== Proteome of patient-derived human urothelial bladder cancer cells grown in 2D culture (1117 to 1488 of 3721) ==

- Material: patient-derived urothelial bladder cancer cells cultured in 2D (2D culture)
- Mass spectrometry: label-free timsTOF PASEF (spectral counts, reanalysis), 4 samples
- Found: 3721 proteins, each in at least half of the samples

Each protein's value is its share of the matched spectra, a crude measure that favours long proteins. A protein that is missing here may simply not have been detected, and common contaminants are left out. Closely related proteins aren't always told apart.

Gene	Description	Amount (%)
BLVRA	Biliverdin reductase A	0.027
S100A8	Protein S100-A8	0.027
YWHAG	14-3-3 protein gamma	0.027
U2AF2	Splicing factor U2AF 65 kDa subunit	0.027
DAZAP1	DAZ-associated protein 1	0.027
FAF2	FAS-associated factor 2	0.027
ALDH9A1	4-trimethylaminobutyraldehyde dehydrogenase	0.027
ADK	Adenosine kinase	0.027
NSDHL	Sterol-4-alpha-carboxylate 3-dehydrogenase, decarboxylating	0.027
GSTK1	Glutathione S-transferase kappa 1	0.027
HPRT1	Hypoxanthine-guanine phosphoribosyltransferase	0.027
ADSS2	Adenylosuccinate synthetase isozyme 2	0.027
NHERF1	Na(+)/H(+) exchange regulatory cofactor NHE-RF1	0.027
NAP1L4	Nucleosome assembly protein 1-like 4	0.027
MRPS22	Small ribosomal subunit protein mS22	0.027
TXNDC12	Thioredoxin domain-containing protein 12	0.027
RPL32	Large ribosomal subunit protein eL32	0.027
UBE2V1	Ubiquitin-conjugating enzyme E2 variant 1	0.027
MRPS27	Small ribosomal subunit protein mS27	0.027
LGALS3BP	Galectin-3-binding protein	0.027
CLIP1	CAP-Gly domain-containing linker protein 1	0.026
MAGOHB	Protein mago nashi homolog 2	0.026
PALLD	Palladin	0.026
RBM28	RNA-binding protein 28	0.026
AHCTF1	Protein ELYS	0.026
COX5B	Cytochrome c oxidase subunit 5B, mitochondrial	0.026
MRPL15	Large ribosomal subunit protein uL15m	0.026
UBTF	Nucleolar transcription factor 1	0.026
PNPO	Pyridoxine-5'-phosphate oxidase	0.026
TACSTD2	Tumor-associated calcium signal transducer 2	0.026
CD44	CD44 antigen	0.026
XPNPEP1	Xaa-Pro aminopeptidase 1	0.026
SEL1L	Protein sel-1 homolog 1	0.026
RCN2	Reticulocalbin-2	0.026
CLTA	Clathrin light chain A	0.026
ADNP	Activity-dependent neuroprotector homeobox protein	0.026
CEBPZ	CCAAT/enhancer-binding protein zeta	0.026
UTP15	U3 small nucleolar RNA-associated protein 15 homolog	0.026
RPS19	Small ribosomal subunit protein eS19	0.026
TBL1XR1	F-box-like/WD repeat-containing protein TBL1XR1	0.026
MAT2B	Methionine adenosyltransferase 2 subunit beta	0.026
THOC2	THO complex subunit 2	0.026
BROX	BRO1 domain-containing protein BROX	0.026
SGTA	Small glutamine-rich tetratricopeptide repeat-containing protein alpha	0.026
CNN3	Calponin-3	0.026
GEMIN5	Gem-associated protein 5	0.026
JPT2	Jupiter microtubule associated homolog 2	0.026
HEXA	Beta-hexosaminidase subunit alpha	0.026
IGF2BP2	Insulin-like growth factor 2 mRNA-binding protein 2	0.026
POP1	Ribonucleases P/MRP protein subunit POP1	0.026
ATP1B3	Sodium/potassium-transporting ATPase subunit beta-3	0.025
PSMB2	Proteasome subunit beta type-2	0.025
SETD3	Actin-histidine N-methyltransferase	0.025
FKBP3	Peptidyl-prolyl cis-trans isomerase FKBP3	0.025
BPNT1	3'(2'),5'-bisphosphate nucleotidase 1	0.025
SERPINB9	Serpin B9	0.025
ATP5PF	ATP synthase peripheral stalk subunit F6, mitochondrial	0.025
UBE2N	Ubiquitin-conjugating enzyme E2 N	0.025
APRT	Adenine phosphoribosyltransferase	0.025
GMDS	GDP-mannose 4,6 dehydratase	0.025
PSMD4	26S proteasome non-ATPase regulatory subunit 4	0.025
SLC2A1	Solute carrier family 2, facilitated glucose transporter member 1	0.025
UNC45A	Protein unc-45 homolog A	0.025
SPTLC2	Serine palmitoyltransferase 2	0.025
SARG	Specifically androgen-regulated gene protein	0.025
AGK	Acylglycerol kinase, mitochondrial	0.025
GOLGA4	Golgin subfamily A member 4	0.025
SARS1	Serine--tRNA ligase, cytoplasmic	0.025
CSNK1A1	Casein kinase I isoform alpha	0.025
PKN2	Serine/threonine-protein kinase N2	0.025
RPL28	Large ribosomal subunit protein eL28	0.025
COPE	Coatomer subunit epsilon	0.025
SMU1	WD40 repeat-containing protein SMU1	0.025
TYMS	Thymidylate synthase	0.025
HEXB	Beta-hexosaminidase subunit beta	0.025
CTSC	Dipeptidyl peptidase 1	0.025
UBE2K	Ubiquitin-conjugating enzyme E2 K	0.025
CAPNS1	Calpain small subunit 1	0.025
CHORDC1	Cysteine and histidine-rich domain-containing protein 1	0.025
NUP107	Nuclear pore complex protein Nup107	0.025
RPS24	Small ribosomal subunit protein eS24	0.025
NAA25	N-alpha-acetyltransferase 25, NatB auxiliary subunit	0.025
MCTS1	Malignant T-cell-amplified sequence 1	0.025
SMC1A	Structural maintenance of chromosomes protein 1A	0.025
GYS1	Glycogen [starch] synthase, muscle	0.025
AP3D1	AP-3 complex subunit delta-1	0.025
RPA1	Replication protein A 70 kDa DNA-binding subunit	0.025
CDCP1	CUB domain-containing protein 1	0.024
PCBP2	Poly(rC)-binding protein 2	0.024
PELP1	Proline-, glutamic acid- and leucine-rich protein 1	0.024
GPX1	Glutathione peroxidase 1	0.024
ISG15	Ubiquitin-like protein ISG15	0.024
PSMB3	Proteasome subunit beta type-3	0.024
HIBCH	3-hydroxyisobutyryl-CoA hydrolase, mitochondrial	0.024
PFDN4	Prefoldin subunit 4	0.024
ANP32B	Acidic leucine-rich nuclear phosphoprotein 32 family member B	0.024
UQCRB	Cytochrome b-c1 complex subunit 7	0.024
TMEM165	Putative divalent cation/proton antiporter TMEM165	0.024
MYDGF	Myeloid-derived growth factor	0.024
NCOA5	Nuclear receptor coactivator 5	0.024
ELOC	Elongin-C	0.024
CFL1	Cofilin-1	0.024
EIF2AK2	Interferon-induced, double-stranded RNA-activated protein kinase	0.024
MRPL39	Large ribosomal subunit protein mL39	0.024
NIFK	MKI67 FHA domain-interacting nucleolar phosphoprotein	0.024
CYC1	Cytochrome c1, heme protein, mitochondrial	0.024
TPD52	Tumor protein D52	0.024
RAB25	Ras-related protein Rab-25	0.024
NUP85	Nuclear pore complex protein Nup85	0.024
ERLIN1	Erlin-1	0.024
DNAJA2	DnaJ homolog subfamily A member 2	0.024
GPAT3	Glycerol-3-phosphate acyltransferase 3	0.024
HPCAL1	Hippocalcin-like protein 1	0.024
ARF4	ADP-ribosylation factor 4	0.024
DYNC1LI1	Cytoplasmic dynein 1 light intermediate chain 1	0.024
STOM	Stomatin	0.024
ACAA1	3-ketoacyl-CoA thiolase, peroxisomal	0.024
GALE	UDP-glucose 4-epimerase	0.024
GGCT	Gamma-glutamylcyclotransferase	0.024
ARHGDIB	Rho GDP-dissociation inhibitor 2	0.024
PIGS	GPI-anchor transamidase component PIGS	0.024
API5	Apoptosis inhibitor 5	0.024
CPSF1	Cleavage and polyadenylation specificity factor subunit 1	0.024
GIPC1	PDZ domain-containing protein GIPC1	0.024
BAIAP2L1	BAR/IMD domain-containing adapter protein 2-like 1	0.024
ABCE1	ATP-binding cassette sub-family E member 1	0.024
CRYZ	Quinone oxidoreductase	0.024
S100A6	Protein S100-A6	0.024
FIP1L1	Pre-mRNA 3'-end-processing factor FIP1	0.024
RAB21	Ras-related protein Rab-21	0.024
GORASP2	Golgi reassembly-stacking protein 2	0.024
PMM2	Phosphomannomutase 2	0.024
SLC16A3	Monocarboxylate transporter 4	0.024
CDH1	Cadherin-1	0.024
FEN1	Flap endonuclease 1	0.024
NUP188	Nucleoporin NUP188	0.024
MAPK14	Mitogen-activated protein kinase 14	0.024
CALD1	Caldesmon	0.024
SYAP1	Synapse-associated protein 1	0.024
EWSR1	RNA-binding protein EWS	0.024
DBN1	Drebrin	0.024
PIP4K2C	Phosphatidylinositol 5-phosphate 4-kinase type-2 gamma	0.024
ITCH	E3 ubiquitin-protein ligase Itchy homolog	0.024
RPL38	Large ribosomal subunit protein eL38	0.024
EFHD2	EF-hand domain-containing protein D2	0.024
FLOT1	Flotillin-1	0.024
SNRNP40	U5 small nuclear ribonucleoprotein 40 kDa protein	0.024
SLC25A10	Mitochondrial dicarboxylate carrier	0.024
CMAS	N-acylneuraminate cytidylyltransferase	0.024
NDUFA10	NADH dehydrogenase [ubiquinone] 1 alpha subcomplex subunit 10, mitochondrial	0.023
TRIP12	E3 ubiquitin-protein ligase TRIP12	0.023
WDR12	Ribosome biogenesis protein WDR12	0.023
NUP37	Nucleoporin Nup37	0.023
GNS	N-acetylglucosamine-6-sulfatase	0.023
GSTM3	Glutathione S-transferase Mu 3	0.023
CBX1	Chromobox protein homolog 1	0.023
TYMP	Thymidine phosphorylase	0.023
WDR5	WD repeat-containing protein 5	0.023
ECH1	Delta(3,5)-Delta(2,4)-dienoyl-CoA isomerase, mitochondrial	0.023
DIP2B	Disco-interacting protein 2 homolog B	0.023
CTSH	Pro-cathepsin H	0.023
ARPC5	Actin-related protein 2/3 complex subunit 5	0.023
ZNF326	DBIRD complex subunit ZNF326	0.023
NOC3L	Nucleolar complex protein 3 homolog	0.023
ADRM1	Proteasomal ubiquitin receptor ADRM1	0.023
UCHL5	Ubiquitin carboxyl-terminal hydrolase isozyme L5	0.023
HNRNPH2	Heterogeneous nuclear ribonucleoprotein H2	0.023
EIF2B4	Translation initiation factor eIF2B subunit delta	0.023
LACTB2	Endoribonuclease LACTB2	0.023
CAVIN1	Caveolae-associated protein 1	0.023
DNAJA3	DnaJ homolog subfamily A member 3, mitochondrial	0.023
GNAI2	Guanine nucleotide-binding protein G(i) subunit alpha-2	0.023
GLO1	Lactoylglutathione lyase	0.023
LEMD2	LEM domain-containing protein 2	0.023
HGS	Hepatocyte growth factor-regulated tyrosine kinase substrate	0.023
NADK2	NAD kinase 2, mitochondrial	0.023
PGAM5	Serine/threonine-protein phosphatase PGAM5, mitochondrial	0.023
GNL1	Guanine nucleotide-binding protein-like 1	0.023
KDM1A	Lysine-specific histone demethylase 1A	0.023
DNAJB1	DnaJ homolog subfamily B member 1	0.023
RBM10	RNA-binding protein 10	0.023
NUDT19	Acyl-coenzyme A diphosphatase NUDT19	0.023
CNOT3	CCR4-NOT transcription complex subunit 3	0.023
MRPL44	Large ribosomal subunit protein mL44	0.023
PLRG1	Pleiotropic regulator 1	0.023
CTNNBL1	Beta-catenin-like protein 1	0.023
NUP62	Nuclear pore glycoprotein p62	0.023
TMSB10	Thymosin beta-10	0.023
OSBP	Oxysterol-binding protein 1	0.023
CNN2	Calponin-2	0.023
UBE3C	Ubiquitin-protein ligase E3C	0.023
GID8	Glucose-induced degradation protein 8 homolog	0.023
TPMT	Thiopurine S-methyltransferase	0.023
DHRS7	Dehydrogenase/reductase SDR family member 7	0.023
UBAP2	Ubiquitin-associated protein 2	0.023
GET3	ATPase GET3	0.023
ACAD9	Complex I assembly factor ACAD9, mitochondrial	0.023
VRK1	Serine/threonine-protein kinase VRK1	0.023
ACSL1	Long-chain-fatty-acid--CoA ligase 1	0.023
OASL	2'-5'-oligoadenylate synthase-like protein	0.023
DLAT	Dihydrolipoyllysine-residue acetyltransferase component of pyruvate dehydrogenase complex, mitochondrial	0.023
PTCD3	Small ribosomal subunit protein mS39	0.023
AP2B1	AP-2 complex subunit beta	0.023
ADPGK	ADP-dependent glucokinase	0.023
TAP1	Antigen peptide transporter 1	0.023
VPS29	Vacuolar protein sorting-associated protein 29	0.023
S100A16	Protein S100-A16	0.023
NUFIP2	FMR1-interacting protein NUFIP2	0.023
ESD	S-formylglutathione hydrolase	0.023
GRSF1	G-rich sequence factor 1	0.023
ARPC3	Actin-related protein 2/3 complex subunit 3	0.022
GPHN	Gephyrin	0.022
WBP11	WW domain-binding protein 11	0.022
ARFGAP1	ADP-ribosylation factor GTPase-activating protein 1	0.022
CYRIB	CYFIP-related Rac1 interactor B	0.022
PTPN23	Tyrosine-protein phosphatase non-receptor type 23	0.022
FDFT1	Squalene synthase	0.022
OGA	Protein O-GlcNAcase	0.022
SYMPK	Symplekin	0.022
RAD50	DNA repair protein RAD50	0.022
GIGYF2	GRB10-interacting GYF protein 2	0.022
PPP3CA	Protein phosphatase 3 catalytic subunit alpha	0.022
PUM3	Pumilio homolog 3	0.022
PPP5C	Serine/threonine-protein phosphatase 5	0.022
ZNF638	Zinc finger protein 638	0.022
RAB35	Ras-related protein Rab-35	0.022
GMPPB	Mannose-1-phosphate guanylyltransferase catalytic subunit beta	0.022
TMED9	Transmembrane emp24 domain-containing protein 9	0.022
TUBB3	Tubulin beta-3 chain	0.022
EXOC2	Exocyst complex component 2	0.022
H1-0	Histone H1.0	0.022
PRKRA	Interferon-inducible double-stranded RNA-dependent protein kinase activator A	0.022
TRA2B	Transformer-2 protein homolog beta	0.022
PPIH	Peptidyl-prolyl cis-trans isomerase H	0.022
VAMP3	Vesicle-associated membrane protein 3	0.022
SEC11A	Signal peptidase complex catalytic subunit SEC11A	0.022
SDF2L1	Stromal cell-derived factor 2-like protein 1	0.022
HMGCS1	Hydroxymethylglutaryl-CoA synthase, cytoplasmic	0.022
MIA3	Transport and Golgi organization protein 1 homolog	0.022
MAP2K3	Dual specificity mitogen-activated protein kinase kinase 3	0.022
ST13	Hsc70-interacting protein	0.022
EEF1E1	Eukaryotic translation elongation factor 1 epsilon-1	0.022
NDRG3	Protein NDRG3	0.022
ATP6V1E1	V-type proton ATPase subunit E 1	0.022
UQCRQ	Cytochrome b-c1 complex subunit 8	0.022
USP39	Ubiquitin carboxyl-terminal hydrolase 39	0.022
COLGALT1	Procollagen galactosyltransferase 1	0.022
SH3GLB2	Endophilin-B2	0.022
NAPG	Gamma-soluble NSF attachment protein	0.021
OXSR1	Serine/threonine-protein kinase OSR1	0.021
GCLC	Glutamate--cysteine ligase catalytic subunit	0.021
UQCRFS1	Cytochrome b-c1 complex subunit Rieske, mitochondrial	0.021
SNRPA1	U2 small nuclear ribonucleoprotein A'	0.021
HSPA4L	Heat shock 70 kDa protein 4L	0.021
RPS15A	Small ribosomal subunit protein uS8	0.021
EIF2B1	Translation initiation factor eIF2B subunit alpha	0.021
LPCAT2	Lysophosphatidylcholine acyltransferase 2	0.021
MMUT	Methylmalonyl-CoA mutase, mitochondrial	0.021
COX6C	Cytochrome c oxidase subunit 6C	0.021
PHGDH	D-3-phosphoglycerate dehydrogenase	0.021
UBQLN1	Ubiquilin-1	0.021
ELOB	Elongin-B	0.021
COPS3	COP9 signalosome complex subunit 3	0.021
TM9SF1	Transmembrane 9 superfamily member 1	0.021
THOC1	THO complex subunit 1	0.021
COPZ1	Coatomer subunit zeta-1	0.021
DENR	Density-regulated protein	0.021
SH3BP1	SH3 domain-binding protein 1	0.021
ARFGEF2	Brefeldin A-inhibited guanine nucleotide-exchange protein 2	0.021
SEPHS1	Selenide, water dikinase 1	0.021
ZW10	Centromere/kinetochore protein zw10 homolog	0.021
EGFR	Epidermal growth factor receptor	0.021
WDR11	WD repeat-containing protein 11	0.021
SRSF10	Serine/arginine-rich splicing factor 10	0.021
TJP1	Tight junction protein 1	0.021
EHD1	EH domain-containing protein 1	0.021
RFC4	Replication factor C subunit 4	0.021
AUP1	Lipid droplet-regulating VLDL assembly factor AUP1	0.021
WDR43	WD repeat-containing protein 43	0.021
SRPRA	Signal recognition particle receptor subunit alpha	0.021
EMC7	Endoplasmic reticulum membrane protein complex subunit 7	0.021
CAPZA2	F-actin-capping protein subunit alpha-2	0.021
RBBP4	Histone-binding protein RBBP4	0.021
SRXN1	Sulfiredoxin-1	0.021
S100A10	Protein S100-A10	0.021
TOMM22	Mitochondrial import receptor subunit TOM22 homolog	0.021
CLCC1	Chloride channel CLIC-like protein 1	0.021
SCARB2	Lysosome membrane protein 2	0.021
HCCS	Holocytochrome c-type synthase	0.021
SDC4	Syndecan-4	0.021
PWP2	Periodic tryptophan protein 2 homolog	0.021
PTK7	Inactive tyrosine-protein kinase 7	0.021
SRSF6	Serine/arginine-rich splicing factor 6	0.021
ERGIC2	Endoplasmic reticulum-Golgi intermediate compartment protein 2	0.021
EIF6	Eukaryotic translation initiation factor 6	0.021
P3H1	Prolyl 3-hydroxylase 1	0.021
LNPEP	Leucyl-cystinyl aminopeptidase	0.021
PABPN1	Polyadenylate-binding protein 2	0.021
MAN2B1	Lysosomal alpha-mannosidase	0.021
MAVS	Mitochondrial antiviral-signaling protein	0.021
S100A11	Protein S100-A11	0.021
ARFIP1	Arfaptin-1	0.021
SNX3	Sorting nexin-3	0.021
TIMM50	Mitochondrial import inner membrane translocase subunit TIM50	0.021
SNRPD1	Small nuclear ribonucleoprotein Sm D1	0.021
HNRNPA0	Heterogeneous nuclear ribonucleoprotein A0	0.021
RPL30	Large ribosomal subunit protein eL30	0.021
SFXN3	Sideroflexin-3	0.021
RAE1	mRNA export factor RAE1	0.021
RBM47	RNA-binding protein 47	0.021
TBCB	Tubulin-folding cofactor B	0.021
LGALS3	Galectin-3	0.021
NRDC	Nardilysin	0.021
NFKB2	Nuclear factor NF-kappa-B p100 subunit	0.021
AGFG1	Arf-GAP domain and FG repeat-containing protein 1	0.021
GLOD4	Glyoxalase domain-containing protein 4	0.021
NDUFB8	NADH dehydrogenase [ubiquinone] 1 beta subcomplex subunit 8, mitochondrial	0.021
NIF3L1	NIF3-like protein 1	0.021
CNOT9	CCR4-NOT transcription complex subunit 9	0.021
HNRNPDL	Heterogeneous nuclear ribonucleoprotein D-like	0.021
SCRIB	Protein scribble homolog	0.021
GPAA1	GPI-anchor transamidase component GPAA1	0.021
CSTF2	Cleavage stimulation factor subunit 2	0.021
RAB22A	Ras-related protein Rab-22A	0.021
IRGQ	Immunity-related GTPase family Q protein	0.021
NDUFV2	NADH dehydrogenase [ubiquinone] flavoprotein 2, mitochondrial	0.021
RAB10	Ras-related protein Rab-10	0.021
POLDIP3	Polymerase delta-interacting protein 3	0.021
DNAJB11	DnaJ homolog subfamily B member 11	0.021
LEMD3	Inner nuclear membrane protein Man1	0.021
MGAT1	Alpha-1,3-mannosyl-glycoprotein 2-beta-N-acetylglucosaminyltransferase	0.021
MAP2K1	Dual specificity mitogen-activated protein kinase kinase 1	0.021
UBE2C	Ubiquitin-conjugating enzyme E2 C	0.021
PPL	Periplakin	0.021
PPM1A	Protein phosphatase 1A	0.02
DHX36	ATP-dependent DNA/RNA helicase DHX36	0.02
ECI1	Enoyl-CoA delta isomerase 1, mitochondrial	0.02
ME1	NADP-dependent malic enzyme	0.02
MRTO4	mRNA turnover protein 4 homolog	0.02
PDPR	Pyruvate dehydrogenase phosphatase regulatory subunit, mitochondrial	0.02
ACADSB	Short/branched chain specific acyl-CoA dehydrogenase, mitochondrial	0.02
PML	Protein PML	0.02
CDK12	Cyclin-dependent kinase 12	0.02
MAGED2	Melanoma-associated antigen D2	0.02
CSTF3	Cleavage stimulation factor subunit 3	0.02
UTP14A	U3 small nucleolar RNA-associated protein 14 homolog A	0.02
GSDME	Gasdermin-E	0.02
TOP2B	DNA topoisomerase 2-beta	0.02
NUP54	Nucleoporin p54	0.02
GGH	Gamma-glutamyl hydrolase	0.02
RAP2B	Ras-related protein Rap-2b	0.02
LBR	Delta(14)-sterol reductase LBR	0.02
TM9SF2	Transmembrane 9 superfamily member 2	0.02
RPS25	Small ribosomal subunit protein eS25	0.02
SLC7A5	Large neutral amino acids transporter small subunit 1	0.02
APEX1	DNA repair nuclease/redox regulator APEX1	0.02
COPS5	COP9 signalosome complex subunit 5	0.02
SRSF3	Serine/arginine-rich splicing factor 3	0.02
NRBP1	Nuclear receptor-binding protein	0.02
ARF6	ADP-ribosylation factor 6	0.02
ZC3H14	Zinc finger CCCH domain-containing protein 14	0.02
GCSH	Glycine cleavage system H protein, mitochondrial	0.02
SRI	Sorcin	0.02
PFKM	ATP-dependent 6-phosphofructokinase, muscle type	0.02
ACSL4	Long-chain-fatty-acid--CoA ligase 4	0.02
SEC24A	Protein transport protein Sec24A	0.02
THEM6	Protein THEM6	0.019
BPGM	Bisphosphoglycerate mutase	0.019
EMC2	ER membrane protein complex subunit 2	0.019
ENO2	Gamma-enolase	0.019
MTX1	Metaxin-1	0.019
POFUT1	GDP-fucose protein O-fucosyltransferase 1	0.019